== orf19.12097 Nucleoporin nup120, Candida albicans ==

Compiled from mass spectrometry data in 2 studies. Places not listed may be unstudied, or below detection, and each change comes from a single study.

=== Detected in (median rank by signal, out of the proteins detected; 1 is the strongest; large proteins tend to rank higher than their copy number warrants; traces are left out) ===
- bone marrow-derived macrophages (Mus musculus with Candida albicans): no. 630 of 9300 (1 study)
- cultured cells: no. 1300 of 3300 (1 study)

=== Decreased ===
- Candida albicans SC5314 cells | Lee medium vs YNB minimal medium | 3x (n=4)